**LOC107931243 (S-adenosylmethionine synthase) in Gossypium hirsutum**

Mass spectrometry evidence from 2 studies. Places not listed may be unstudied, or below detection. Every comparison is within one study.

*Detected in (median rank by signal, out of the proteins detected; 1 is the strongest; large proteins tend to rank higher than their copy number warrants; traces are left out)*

  mature pollen  no. 110 of 4400 (1 study)
  pollen  no. 110 of 810 (1 study)
  pollen, binucleate microspore stage  no. 1100 of 4500 (1 study)
  pollen, tetrad stage  no. 1200 of 4400 (1 study)
  pollen, uninucleate microspore stage  no. 1600 of 4400 (1 study)
  leaf  no. 1400 of 3000 (1 study)